## ARHGEF40 Rho guanine nucleotide exchange factor 40, Sus scrofa [I3LFZ9]

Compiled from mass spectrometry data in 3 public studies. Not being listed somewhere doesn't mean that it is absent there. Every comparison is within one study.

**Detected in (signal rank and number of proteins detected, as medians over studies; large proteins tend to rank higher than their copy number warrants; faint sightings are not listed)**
anterior pituitary cells	no. 2100 of 6400 (1 study)
pancreatic ductal organoids	no. 3500 of 8300 (1 study)
pancreas	no. 4600 of 6900 (1 study)